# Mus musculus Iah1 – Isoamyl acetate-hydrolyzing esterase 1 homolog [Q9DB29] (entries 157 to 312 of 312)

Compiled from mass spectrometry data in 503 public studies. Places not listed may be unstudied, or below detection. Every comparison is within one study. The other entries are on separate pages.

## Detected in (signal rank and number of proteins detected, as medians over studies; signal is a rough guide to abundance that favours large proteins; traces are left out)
• KP-1 cells [rank 2200 of 3600 (1 study)]
• hematopoietic progenitor cells [rank 3000 of 6600 (1 study)]
• lens [rank 2100 of 3200 (1 study)]
• neuroblastoma tumor [rank 3300 of 8200 (2 studies, 2100 to 4600)]
• aorta [rank 2500 of 4600 (2 studies, 1900 to 3100)]
• liver sinusoidal endothelial cells [rank 3000 of 6500 (1 study)]
• T cells [rank 2900 of 6100 (3 studies, 1700 to 3900)]
• colon epithelial cells [rank 3100 of 6800 (3 studies, 2900 to 3100)]
• cytotoxic T cells [rank 3000 of 6600 (5 studies, 2800 to 3600)]
• hippocampal neurons [rank 3200 of 7300 (2 studies, 2800 to 3700)]
• pancreatic cancer cells [rank 3200 of 7100 (1 study)]
• hippocampus [rank 2900 of 5800 (12 studies, middle half 2600 to 3700)]
• kidney glomerulus [rank 3600 of 8800 (1 study)]
• pelvis [rank 3000 of 6100 (1 study)]
• cardiac outflow tract [rank 3000 of 6200 (1 study)]
• cortical cultures (Mus musculus with Human alphaherpesvirus 1) [rank 2500 of 4100 (1 study)]
• podocytes [rank 3300 of 7400 (1 study)]
• bone marrow neutrophils [rank 2500 of 4100 (2 studies, 2400 to 2600)]
• muscle stem cells [rank 3000 of 5900 (2 studies)]
• small intestine epithelium [rank 2500 of 4200 (2 studies, 1800 to 3200)]
• peritoneal exudate cells [rank 2700 of 4700 (1 study)]
• mammary xenograft tumor (Homo sapiens with Mus musculus) [rank 3500 of 8100 (1 study)]
• Hoxb8 progenitor cells [rank 2700 of 4800 (1 study)]
• bone marrow monocytes [rank 2500 of 4100 (1 study)]
• femur [rank 3100 of 6200 (1 study)]
• mIMCD-3 cells [rank 2800 of 5100 (2 studies, 2700 to 2900)]
• fibroblasts [rank 3500 of 7900 (1 study)]
• cerebellum [rank 3100 of 6000 (5 studies, 1500 to 3700)]
• peritoneal mast cells [rank 2700 of 4700 (1 study)]
• embryonic stem cells [rank 3000 of 5700 (11 studies, middle half 2700 to 3400)]
• blood myeloid cells [rank 3100 of 6000 (1 study)]
• MIN6 cells [rank 3700 of 8300 (1 study)]
• cortical neurons [rank 3000 of 5500 (5 studies, 1700 to 5400)]
• activated splenocytes [rank 2900 of 5000 (1 study)]
• somites [rank 3500 of 7500 (1 study)]
• spinal cord [rank 3000 of 5400 (2 studies, 2400 to 3600)]
• spinal cord neural stem cells [rank 3000 of 5400 (1 study)]
• pluripotent stem cells [rank 3500 of 7000 (1 study)]
• embryonic fibroblasts [rank 3400 of 6400 (15 studies, middle half 2200 to 3600)]
• dentate gyrus [rank 2900 of 4700 (1 study)]
• anterior presomitic mesoderm [rank 3700 of 7500 (1 study)]
• immortalized macrophages [rank 3000 of 4900 (1 study)]
• cerebral cortex [rank 3500 of 6800 (5 studies, 2300 to 4100)]
• thalamus [rank 4000 of 8800 (1 study)]
• brain [rank 3300 of 6000 (26 studies, middle half 2600 to 4000)]
• skeletal muscle [rank 3500 of 6500 (3 studies, 3200 to 5200)]
• left atrium [rank 3100 of 5300 (2 studies, 2900 to 3400)]
• right atrium [rank 3200 of 5500 (2 studies, 2600 to 3800)]
• gastruloids [rank 2900 of 4400 (1 study)]
• posterior presomitic mesoderm [rank 3800 of 7400 (1 study)]
• blood progenitor cells [rank 4100 of 8300 (1 study)]
• ML-1 cells [rank 3800 of 7000 (1 study)]
• retina [rank 3800 of 6900 (2 studies, 2800 to 4800)]
• cortical neurons (Mus musculus with West Nile virus) [rank 3200 of 4800 (1 study)]
• cortex [rank 3700 of 6700 (1 study)]
• cultured hippocampal neurons [rank 3100 of 4400 (1 study)]
• calvaria [rank 3100 of 4600 (1 study)]
• NIH-3T3 cells [rank 3500 of 5500 (2 studies, 2500 to 4400)]
• Th17 cells [rank 3800 of 6000 (1 study)]
• forebrain [rank 4300 of 7600 (1 study)]
• colon epithelium (Mus musculus with Citrobacter rodentium) [rank 4000 of 6300 (1 study)]
• prefrontal cortex [rank 4000 of 6300 (2 studies, 3800 to 4300)]
• lung adenocarcinoma cells [rank 3800 of 5500 (1 study)]
• neural retina [rank 4100 of 6200 (2 studies, 3500 to 4700)]
• cortical astrocytes [rank 4200 of 6500 (1 study)]
• N9 microglia [rank 4300 of 6300 (1 study)]
• hepatoma cells [rank 5100 of 8600 (1 study)]
• B16-F10 cells [rank 4800 of 7400 (1 study)]
• lymph node T cells [rank 4700 of 7000 (1 study)]
• Th2 cells [rank 4800 of 7200 (2 studies, 4800 to 4900)]

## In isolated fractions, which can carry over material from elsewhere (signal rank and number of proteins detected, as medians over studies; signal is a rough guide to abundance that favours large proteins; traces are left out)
• kidney, nuclear extract [rank 380 of 7200 (1 study)]
• liver, cytoplasm [rank 730 of 6600 (1 study)]
• liver, nuclear extract [rank 730 of 6500 (1 study)]
• brain endothelial cells, extracellular vesicles [rank 710 of 4900 (1 study)]
• liver, membranes [rank 610 of 3500 (1 study)]
• primary hepatocytes, culture medium [rank 570 of 2900 (1 study)]
• lung, nuclear extract [rank 1000 of 7400 (1 study)]
• cancer-associated fibroblasts, culture medium [rank 710 of 3400 (1 study)]
• gonadal white adipocytes, culture medium [rank 1100 of 6900 (1 study)]
• bone marrow, cytoplasm [rank 1400 of 7300 (1 study)]
• brain microvessels, microvascular fragments [rank 2400 of 9100 (1 study)]

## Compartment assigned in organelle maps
• cytoplasm [liver]

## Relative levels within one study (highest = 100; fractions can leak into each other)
• kidney 100, liver 89, brain 26
• kidney 100, spleen 41, lung 34, thymus 31
• late 2-cell embryo 100, 4-cell embryo 97, late 1-cell embryo 81, morula 78, down to blastocyst 23
• cultured microglia 100, BV-2 cells 51, microglia 44
• kidney 100, liver 85, brain 21
• kidney 100, gonadal adipose tissue 100, liver 83, subcutaneous white adipose tissue 77, down to heart 21
• sciatic nerve 100, paw skin 47, dorsal root ganglion 42, dorsal spinal cord 35

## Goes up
• rapamycin vs no rapamycin, both with anti-IgM + anti-CD40 + IL-4, in primary B cells from mouse lymph nodes, activated in culture: 1.6-fold (n=3)
• quizartinib (24 h) vs untreated, in mouse Ba/F3 cells expressing FLT3-ITD with the insertion in the juxtamembrane domain: 1.6-fold (n=4)
• Elp3 knockout vs control, both DMSO, in mouse EPP2 pancreatic cancer cells with doxycycline-induced Cas9: 1.7-fold (n=5)
• medium from Atg7 knockout adipocytes vs medium from wild type adipocytes, both on high-fat diet, in medium conditioned for 24 h by gonadal white adipose tissue adipocytes from high-fat-diet-fed mice: 1.5-fold (n=4)
• heterozygous Chchd10 mutant knock-in vs wild type, in heart tissue of mice: 2.4-fold (n=4)
• Barth syndrome model vs wild type, both given solvent, in heart tissue of mice: 5.2-fold (n=3)
• Rbm20 P635L knock-in vs wild type, in NP-40 soluble fraction of left ventricles of 14-17 week old mice: 1.6-fold (n=6)
• day 4 neutrophils vs day 0 progenitors, control cells, in neutrophils differentiated from mouse Hoxb8 cells for 4 days vs mouse Hoxb8 cell-derived progenitors, before differentiation: 1.7-fold (n=3)
• differentiated enterocyte-like state (Wnt inhibition with IWP-2) vs crypt-like state (Wnt stimulation with CHIR99021), in mini-gut organoids grown from mouse Lgr5+ intestinal stem cells in Matrigel: 2.8-fold (n=3)
• differentiated (Wnt inhibition, IWP-2) vs crypt-like (Wnt stimulation, CHIR99021), in mini-gut organoids grown in Matrigel from mouse Lgr5+ intestinal stem cells: 2.7-fold (n=3)
• Foxn1 overexpression vs GFP control, both in normoxia, in cultured mouse keratinocytes co-cultured with dermal fibroblasts: 1.6-fold
• 4 weeks vs 1 week of age, in kidney of C57BL/6J mice: 2-fold (n=10)
• ethanol vs untreated, in Bbs4 knockout cells, in mouse kidney medullary (KM) cells: quantified only in Bbs4 KO EtOH (n=3)
• Slc33a1 knockout with empty vector vs Slc33a1 cDNA add-back, in Slc33a1 knockout KPK mouse lung cancer cells: 1.6-fold (n=3)
• NPLC0393 vs no NPLC0393, both with CCl4, in liver of male C57BL/6 mice: 1.6-fold (n=3)
• 4 weeks vs 1 week of age, in liver of C57BL/6J mice: 1.7-fold (n=10)
• 4 weeks vs 1 week of age, in spleen of C57BL/6J mice: 1.7-fold (n=10)

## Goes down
• LPS + IL-4 stimulation vs naive, in primary B cells from mouse lymph nodes, activated in culture: 2.6-fold (n=3)
• activated vs naive, in primary B cells from mouse lymph nodes: 2.9-fold (n=3)
• LPS and IL-4 (24 h) vs naive, in CD19+ B cells sorted from lymph nodes of adult C57BL/6 mice: 2.2-fold (n=3)
• TLR9 ligand added vs none, in wild-type B cells stimulated with anti-IgM and anti-CD40, in splenic CD23+ B cells from mice, purified and stimulated in vitro: 1.5-fold (n=4)
• TLR9 ligand added vs none, in Rock1 knockout B cells stimulated with anti-IgM and anti-CD40, in splenic CD23+ B cells from mice, purified and stimulated in vitro: 1.3-fold (n=4)
• anti-CD40 + IL-4 (40 h) vs naive, in B cells purified from lymph nodes of adult C57BL/6 mice: 2.4-fold (n=3)
• anti-IgM (40 h) vs naive, in B cells purified from lymph nodes of adult C57BL/6 mice: 2-fold (n=3)
• anti-IgM + anti-CD40 (40 h) vs naive, in B cells purified from lymph nodes of adult C57BL/6 mice: 2.3-fold (n=3)
• anti-IgM + anti-CD40 + IL-4 (40 h) vs naive, in B cells purified from lymph nodes of adult C57BL/6 mice: 3.8-fold (n=3)
• anti-IgM + IL-4 (40 h) vs naive, in B cells purified from lymph nodes of adult C57BL/6 mice: 3.2-fold (n=3)
• blastocyst vs full-grown oocyte, in blastocysts from C57BL/6J female x PWK/PhJ male mice, cultured in vitro from 8-cell embryos vs full-grown oocytes of C57BL/6J female mice: 4.6-fold (n=2)
• Igf2 GGCT motif deletion vs wild type, in C2C12 mouse myoblast cell lysates: 1.7-fold
• CD3/CD28 activation for 48 h vs non-stimulated, empty vector, in primary CD4+ T cells from mice transduced with an empty vector: 1.6-fold (n=4)
• CD3/CD28 stimulation for 48 h vs not stimulated, Foxk1 knockout, in CD8+ T cells from wild-type mice: 2.5-fold (n=4)
• wild-type C. rodentium-attached cells (6 dpi) vs uninfected, in EpCAM+ colonic epithelial cells sorted from distal colon of C57BL/6 mice: 1.9-fold (n=3)
• CRM12 C. rodentium-attached cells (6 dpi) vs uninfected, in EpCAM+ colonic epithelial cells sorted from distal colon of C57BL/6 mice: 2.2-fold (n=3)
• epiblast-like cells (48 h differentiation) vs naive embryonic stem cells, both wild type, in epiblast-like cells differentiated for 48 h from mouse J1 embryonic stem cells vs naive mouse J1 embryonic stem cells cultured in 2i/LIF: 1.7-fold (n=3)
• 8 weeks high-fat diet vs 8 weeks regular chow, in epididymal visceral white adipose tissue of mice: 5.1-fold (n=5)
• 4 weeks high-fat diet then 4 weeks chow vs 8 weeks regular chow, in epididymal visceral white adipose tissue of mice: 4.6-fold (n=5)
• transfected Kdo2-lipid A (1 ng/mL, 24 h) vs untreated, in immortalized bone-marrow-derived macrophages from mice: 1.9-fold (n=3)
• LPS (6 h) vs untreated, in immortalized mouse macrophages (wild type): 1.7-fold (n=3)
• LPS (24 h) vs untreated, in MARCKS knockout cells, in immortalized mouse macrophages with CRISPR MARCKS knockout: 1.7-fold (n=3)
• wild-type Citrobacter rodentium infection vs uninfected, in intestinal epithelial cells isolated from the colon of mice: 2-fold (n=2)
• unilateral ureteral obstruction vs sham operation, in kidney of adult mice: 5.7-fold (n=5)
• CCl4 vs olive oil control, in liver of male C57BL/6 mice: 1.4-fold (n=3)
• hepatocyte Tsc1 knockout with RagA GTP vs wild type, in livers of adult female mice after 24 h fasting: 1.8-fold (n=4)
• hepatocyte-specific Atg7 knockout vs control, in cytoplasmic fraction of livers from 3-month-old C57BL/6 mice: 1.6-fold
• 24 h activation with anti-CD3/CD28 vs resting, young mice, in naive CD4+ T cells purified from spleens of mice: 3.9-fold (n=3)
• valinomycin vs vehicle, in mouse NIH-3T3 fibroblasts: 1.7-fold (n=3)
• 24 h 2D culture of primary hepatocytes vs whole liver, in primary hepatocytes isolated from liver of adult male C57BL/6NTac mice and 2D-cultured vs liver of adult male C57BL/6NTac mice: 1.6-fold (n=8)
• high-fat diet vs control diet, in visceral white adipose tissue of adult male C57BL/6 mice: 1.8-fold (n=6)
• high-fat diet in low responders vs control diet, in visceral white adipose tissue of adult male C57BL/6 mice: 1.6-fold (n=6)

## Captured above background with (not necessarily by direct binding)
• TurboID pull-down vs general negative control, in TurboID streptavidin pull-downs from mouse embryonic fibroblast cells: 7.3-fold (n=5)
• photocatalyst CAT-S labeling vs no-catalyst control, in streptavidin pull-downs of mitochondrial proximity-labeled proteins from dissociated kidney cells of healthy C57BL/6 mice: 2.2-fold (n=3)
• Anxa1-Cre APEX2 pull-down vs Cre-negative control, Lrrk2 G2019S vehicle, in streptavidin pull-downs of APEX2-biotinylated proteins from the striatum of adult mice with Anxa1-Cre-targeted dopamine axons: quantified only in G2019S vehicle (n=3)

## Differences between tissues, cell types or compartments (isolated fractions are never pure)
• brain capillary fraction vs whole brain lysate, in Mus musculus: 3.1-fold lower (n=4)
• isolated brain endothelial cells vs full brain tissue, in Mus musculus: 1.5-fold higher (n=4)
• kidney vs brain, in Mus musculus: 3.8-fold higher (n=2)
• kidney vs brain, in Mus musculus: 4.7-fold higher (n=2)
• kidney vs liver, ZT4, in Mus musculus nuclear extract: 2.1-fold higher (n=3)
• kidney vs liver, ZT7, in Mus musculus nuclear extract: 2.6-fold higher (n=3)
• left atrium vs left ventricle, in heart tissue of mice: 1.8-fold lower (n=3)
• Lgr5-high cells vs Lgr5-low cells, in Mus musculus: 1.9-fold higher (n=12)
• liver vs brain, in Mus musculus: 3.4-fold higher (n=2)
• liver vs brain, in Mus musculus: 4-fold higher (n=2)
• lung vs kidney, in Mus musculus: 3.3-fold lower (n=3)
• lung vs liver, in Mus musculus membranes: quantified only in Liver untreated (n=3)
• lung vs liver, ZT10, in Mus musculus nuclear extract: 3.3-fold lower (n=3)
• nucleus vs cytosol, in mouse neural stem cells: 4.5-fold lower (n=4)
• epithelial cell-enriched fraction vs whole jejunum tissue, in Mus musculus: 1.7-fold lower (n=9)